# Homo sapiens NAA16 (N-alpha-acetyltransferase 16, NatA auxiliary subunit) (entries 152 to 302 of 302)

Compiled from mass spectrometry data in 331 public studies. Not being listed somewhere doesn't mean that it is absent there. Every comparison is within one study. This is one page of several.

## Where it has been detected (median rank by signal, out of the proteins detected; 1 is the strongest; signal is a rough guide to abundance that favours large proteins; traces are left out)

* TT cells; rank 4400 of 8100 (1 study)
* Huh1 cells; rank 3800 of 5900 (2 studies, 2000 to 5500)
* urothelial cells (Homo sapiens with BK polyomavirus); rank 4300 of 7500 (1 study)
* MM.1S cells; rank 4500 of 8300 (1 study)
* A2780 cells; rank 4300 of 7600 (2 studies, 3600 to 5100)
* bone marrow plasma cells; rank 3800 of 5900 (1 study)
* urothelial cells; rank 4300 of 7500 (1 study)
* iPSC-derived cardiomyocytes; rank 4700 of 8600 (2 studies, 4100 to 5300)
* OPM-2 cells; rank 4600 of 8100 (1 study)
* THP-1 macrophages (Homo sapiens with Vaccinia virus); rank 4300 of 7200 (1 study)
* 293T cells; rank 4400 of 7600 (1 study)
* BT-474 cells; rank 4500 of 7700 (2 studies, 3700 to 5200)
* THP-1 cells; rank 4000 of 6000 (5 studies, 2300 to 4700)
* NCI-H2030 cells; rank 4000 of 6200 (1 study)
* patient-derived tumoroids; rank 4200 of 6600 (1 study)
* Hs 578T cells; rank 3800 of 5500 (1 study)
* MOLM-13 cells; rank 4500 of 7600 (2 studies, 4000 to 5000)
* 293T cells (Homo sapiens with Severe acute respiratory syndrome coronavirus 2); rank 4500 of 7600 (1 study)
* Huh7 cells; rank 4600 of 7900 (6 studies, 3300 to 5600)
* A549 cells (Homo sapiens with Human adenovirus C serotype 5); rank 3900 of 5600 (1 study)
* lung endothelial cells; rank 4800 of 8500 (1 study)
* renal proximal tubular epithelial cells (Homo sapiens with BK polyomavirus); rank 4100 of 6400 (1 study)
* telencephalic organoids; rank 4000 of 5900 (1 study)
* iPSC-derived neurons; rank 4700 of 8200 (2 studies, 4400 to 5000)
* SNU-C5 cells (Homo sapiens with Escherichia coli); rank 5000 of 9100 (1 study)
* THP-1 macrophages; rank 4400 of 7100 (1 study)
* A-498 cells; rank 4500 of 7400 (1 study)
* QBI-293 cells; rank 4400 of 7000 (1 study)
* glioblastoma cells; rank 4900 of 8700 (2 studies, 4800 to 4900)
* HMy2.C1R cells; rank 4600 of 7700 (1 study)
* pancreatic tumor; rank 4700 of 8200 (2 studies, 3500 to 6000)
* Hep3B2.1-7 cells; rank 4200 of 6600 (1 study)
* U-87 MG cells; rank 4500 of 7400 (1 study)
* HUVEC; rank 5000 of 8900 (2 studies, 4800 to 5200)
* iPSC-derived retinal pigment epithelium; rank 4600 of 7600 (1 study)
* LS1034 cells; rank 4700 of 7900 (1 study)
* HAP1 cells; rank 4500 of 7400 (4 studies, 2100 to 5800)
* HaCaT cells; rank 4600 of 7700 (2 studies, 3500 to 5800)
* brain endothelial cells; rank 4900 of 8500 (1 study)
* PC-3 cells; rank 4600 of 7500 (4 studies, 4100 to 5000)
* renal proximal tubular epithelial cells; rank 4200 of 6400 (1 study)
* intestinal organoid monolayers (Homo sapiens with microbial community); rank 4200 of 6300 (1 study)
* SNU-C5 cells; rank 4800 of 8000 (1 study)
* HCCLM3 cells; rank 4100 of 5800 (1 study)
* kidney tubulointerstitium; rank 4400 of 6800 (1 study)
* kidney endothelial cells; rank 4900 of 8500 (1 study)
* Caco-2 cells (Homo sapiens with Severe acute respiratory syndrome coronavirus 2); rank 4300 of 6300 (2 studies, 3600 to 4900)
* LNCaP AI cells; rank 4400 of 6700 (1 study)
* pericytes (Homo sapiens with Human immunodeficiency virus 1 with Severe acute respiratory syndrome coronavirus 2); rank 4300 of 6500 (1 study)
* Huh7 cells (Homo sapiens with Severe acute respiratory syndrome coronavirus 2); rank 4700 of 7600 (1 study)
* Huh7 cells (Homo sapiens with SARS coronavirus); rank 4300 of 6500 (1 study)
* SKOV3-IP1 cells; rank 4300 of 6300 (1 study)
* KG-1 cells; rank 4200 of 6000 (1 study)
* lung; rank 5400 of 9800 (2 studies, 4800 to 6000)
* DU145 cells; rank 4200 of 6000 (1 study)
* foreskin fibroblasts; rank 4600 of 7200 (1 study)
* colon goblet cells; rank 4500 of 6800 (1 study)
* cardiac endothelial cells; rank 5000 of 8400 (1 study)
* U1 cells (Homo sapiens with Human immunodeficiency virus 1); rank 4400 of 6400 (1 study)
* microglia; rank 4700 of 7200 (1 study)
* CD34+ hematopoietic stem/progenitor cells; rank 4600 of 7000 (1 study)
* Huh7 cells (Homo sapiens with MERS coronavirus); rank 4600 of 6900 (1 study)
* LP-1 cells; rank 5000 of 8100 (1 study)
* proximal tubular epithelial cells; rank 4400 of 6400 (1 study)
* SW620 cells; rank 4700 of 7300 (2 studies, 4500 to 4900)
* HT-1080 cells; rank 5100 of 8500 (2 studies, 4800 to 5400)
* trophectoderm-like cells; rank 5200 of 8600 (1 study)
* pericytes (Homo sapiens with Severe acute respiratory syndrome coronavirus 2); rank 4500 of 6500 (1 study)
* iPSC-derived astrocytes (Homo sapiens with JC polyomavirus); rank 4900 of 7600 (1 study)
* NB1 cells; rank 5100 of 8300 (2 studies, 4500 to 5700)
* blood outgrowth endothelial cells; rank 5100 of 8300 (1 study)
* organotypic epidermis; rank 4600 of 6700 (1 study)
* liver endothelial cells; rank 5200 of 8400 (1 study)
* SK-N-BE(2) cells; rank 4900 of 7600 (1 study)
* SK-MEL-147 cells; rank 5000 of 8000 (1 study)
* Caco-2 cells; rank 4900 of 7400 (1 study)
* HepG2 cells; rank 5100 of 8200 (7 studies, 3800 to 6000)
* MV4-11 cells; rank 5000 of 7700 (2 studies, 4100 to 5900)
* WM239A cells; rank 4800 of 7200 (1 study)
* valve interstitial cells; rank 5000 of 7600 (1 study)
* BT-549 cells; rank 5000 of 7500 (1 study)
* cultured cancer cells; rank 5200 of 8300 (1 study)
* Jurkat cells; rank 5000 of 7500 (5 studies, 2700 to 5200)
* D283 Med cells; rank 5700 of 9600 (1 study)
* induced neurons; rank 5100 of 7600 (3 studies, 3900 to 5600)
* ovarian tumor; rank 5600 of 8900 (1 study)
* MCF7 and T47D cells; rank 5100 of 7400 (1 study)
* IMR-90 cells; rank 5100 of 7500 (1 study)
* 1BR3-hTERT cells; rank 5100 of 7400 (1 study)
* U2OS cells; rank 5500 of 8100 (4 studies, 3300 to 7000)
* colorectal tumor; rank 6200 of 10000 (1 study)
* iPSC-derived macrophages; rank 6000 of 9100 (1 study)
* prefrontal cortex; rank 5800 of 8500 (1 study)

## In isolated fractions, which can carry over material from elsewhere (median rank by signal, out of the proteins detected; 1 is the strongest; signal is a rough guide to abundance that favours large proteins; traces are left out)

* HEK293T cells, microsomes; rank 1100 of 6400 (1 study)
* IMR-90 cells, soluble fraction; rank 1200 of 7100 (1 study)

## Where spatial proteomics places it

* cytosol, including cytoskeleton; HCC827 cells, NCI-H322 cells, U251 cells

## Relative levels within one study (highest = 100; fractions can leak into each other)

* CAL-51 cells 100, HCC1419 cells 90, BT-20 cells 71, HCC38 cells 71, down to MDA-MB-157 cells 44
* MDA-MB-453 cells 100, SUM185PE cells 74, HCC2157 cells 68, MDA-MB-231 cells 54, down to HCC1937 cells 40
* TANOUE cells 100, MN-60 cells 64, ALL-PO cells 62, MOLT-4 cells 60, down to COG-LL-319h cells 27
* COR-L24 cells 100, TT cells 79, KYSE-270 cells 23, SU.86.86 cells 4
* fractions of HEK293T cells: whole 100, microsomes 57, REEP5-positive ER membrane vesicles 36

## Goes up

* SARS-CoV-2 infection (24 h) vs mock [human Calu-3 cells]: 1.3× (n=3)
* 120 days of differentiation vs undifferentiated stem cells [human neocortex-derived neuroepithelial stem cell cultures]: 1.7× (n=2)
* iPSC 201B7 vs parental dermal fibroblasts [human induced pluripotent stem cells 201B7 vs human dermal fibroblasts HDF1388 in culture]: 1.9× (n=3)
* lymphocyte-rich hepatocellular carcinoma vs adjacent normal tissue [formalin-fixed paraffin-embedded liver tissue from patients with hepatocellular carcinoma]: 2.5× (n=13)
* hydroxychloroquine vs water control [human MIA PaCa-2 pancreatic cancer cells]: quantified only in HCQ (n=3)
* signet ring carcinoma cells vs non-cancerous epithelial cells [laser-microdissected cells from formalin-fixed prostate tissue of a patient with signet ring cell carcinoma]: 1.5× (n=3)
* MVA infection (12 h) vs mock-infected (12 h) [PMA-differentiated human THP-1 macrophages]: 1.3× (n=2)
* MVA infection with cytosine arabinoside (12 h) vs mock-infected (12 h) [PMA-differentiated human THP-1 macrophages]: 1.3× (n=2)

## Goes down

* EBV infection (7 days) vs uninfected [primary B cells isolated from human peripheral blood and cultured]: 1.3× (n=3)
* STM METTL3 inhibitor vs DMSO [cultured human cells]: 1.5× (n=4)
* embryoid bodies vs iPSCs [embryoid bodies differentiated from human hi12 iPSCs vs human hi12 induced pluripotent stem cells]: 1.6× (n=3)
* embryoid body differentiation vs undifferentiated stem cells [embryoid bodies differentiated from human HS980 embryonic stem cells vs human HS980 embryonic stem cells]: 1.3× (n=3)
* neoplastic parenchyma vs histologically healthy acinar parenchyma [microdissected parenchymal regions of pancreas from pancreatic ductal adenocarcinoma patients]: 2.9× (n=9)
* chronic heat stress 39 °C for 4 days vs 37 °C, Hsp90β knockout [human HEK293T cells]: 1.5× (n=3)
* FOXRED1 knockout vs wild type [human HEK293T cells]: 2× (n=3)
* induced hepatocytes vs iPSCs, both control [induced hepatocytes differentiated from human iPSCs in culture vs human induced pluripotent stem cells]: quantified only in iPSC control (n=5)
* Ngn2-induced neurons (18 days) vs hiPSCs [human hiPSC-derived Ngn2-induced neurons vs human hiPSCs]: 2.8× (n=2)
* day 6 vs day 0 of neuronal differentiation [H9 human embryonic stem cells differentiating into induced neurons by NGN2 induction]: 1.4× (n=2)
* day 8 vs day 0 of neuronal differentiation [H9 human embryonic stem cells differentiating into induced neurons by NGN2 induction]: 2× (n=2)
* day 10 vs day 0 of neuronal differentiation [H9 human embryonic stem cells differentiating into induced neurons by NGN2 induction]: 2× (n=2)
* day 12 vs day 0 of neuronal differentiation [H9 human embryonic stem cells differentiating into induced neurons by NGN2 induction]: 1.8× (n=2)
* day 7 of neuronal induction vs undifferentiated iPSCs [human iPSC-derived cells carrying doxycycline-inducible NGN2, cultured feeder-free]: 1.5× (n=3)
* day 60 vs day 5 of maturation, wild type [human iPSC-derived cardiomyocytes]: 2.7× (n=3)
* day 17 of differentiation vs day 0 [human induced pluripotent stem cells differentiated into keratinocytes in culture]: 1.6× (n=5)
* day 7 of neuronal differentiation vs undifferentiated iPSCs [human KOLF2.1J iPSCs differentiated into neurons in culture]: 2.2× (n=5)
* day 10 of neuronal differentiation vs undifferentiated iPSCs [human KOLF2.1J iPSCs differentiated into neurons in culture]: 2.9× (n=5)
* day 14 of neuronal differentiation vs undifferentiated iPSCs [human KOLF2.1J iPSCs differentiated into neurons in culture]: 4.1× (n=5)
* day 21 of neuronal differentiation vs undifferentiated iPSCs [human KOLF2.1J iPSCs differentiated into neurons in culture]: 4× (n=5)
* day 28 of neuronal differentiation vs undifferentiated iPSCs [human KOLF2.1J iPSCs differentiated into neurons in culture]: 4.2× (n=5)
* day 5 vs day 0 of doxycycline-induced NGN3 differentiation [human NGN3-inducible iPSC-derived neurons (NGN3m line) differentiated in culture]: 1.6× (n=3)
* day 7 of differentiation vs day 0 iPSCs [human Ff-I01 iPSCs differentiated into hepatocyte-like cells in 2D culture]: 2.1× (n=3)
* day 9 of differentiation vs day 0 iPSCs [human Ff-I01 iPSCs differentiated into hepatocyte-like cells in 2D culture]: 1.9× (n=3)
* day 11 of differentiation vs day 0 iPSCs [human Ff-I01 iPSCs differentiated into hepatocyte-like cells in 2D culture]: 1.8× (n=3)
* day 13 of differentiation vs day 0 iPSCs [human Ff-I01 iPSCs differentiated into hepatocyte-like cells in 2D culture]: 1.8× (n=3)
* MALAT1 knockdown vs negative control [human LM3 hepatocellular carcinoma cells]: quantified only in control (n=3)
* LNCaP prostate cancer cells vs benign RWPE-1 cells, both in MEM [human LNCaP prostate cancer cells vs human RWPE-1 benign prostate epithelial cells]: 1.6× (n=3)
* long-term estrogen-deprived (LTED) cells in their own estrogen-free medium vs parental cells in normal medium [human MCF7 breast cancer cells]: 1.5× (n=3)
* 500 nM brequinar (7 days) vs DMSO [human PaTu-8902 pancreatic cancer cells]: 1.7× (n=3)
* 5 uM brequinar (7 days) vs DMSO [human PaTu-8902 pancreatic cancer cells]: 1.8× (n=3)
* PC3 prostate cancer cells vs benign RWPE-1 cells, both in MEM [human PC3 prostate cancer cells vs human RWPE-1 benign prostate epithelial cells]: 1.7× (n=3)
* retinoic acid (7 days) vs vehicle [human SH-SY5Y neuroblastoma cells]: 16× (n=3)
* differentiated vs undifferentiated, wild type [human SH-SY5Y neuroblastoma cells]: 2.5× (n=3)
* MZ1-resistant vs parental [human SUM159 breast cancer cells]: 1.6× (n=4)

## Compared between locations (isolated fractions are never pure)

* exomeres vs extracellular vesicle pellet, 2D culture [conditioned medium of human DiFi colorectal cancer cells]: quantified only in EV pellet 2D (n=3)
* supermeres vs extracellular vesicle pellet, 2D culture [conditioned medium of human DiFi colorectal cancer cells]: quantified only in EV pellet 2D (n=3)
* foreskin fibroblasts vs HS980 embryonic stem cells [Homo sapiens]: 1.3× lower (n=3)
* HCT116 vs HCT15 cells, both with BSA vehicle [Homo sapiens]: 1.7× lower (n=6)
* microsomes vs cell lysate [human HEK293T cells expressing cleavable epitope-tagged REEP5]: 1.8× lower (n=3)
* HT-29 cells vs iPSCs [Homo sapiens]: 1.3× lower (n=3)
* islets vs exocrine tissue, non-pregnant [Homo sapiens]: 2.2× lower (n=6)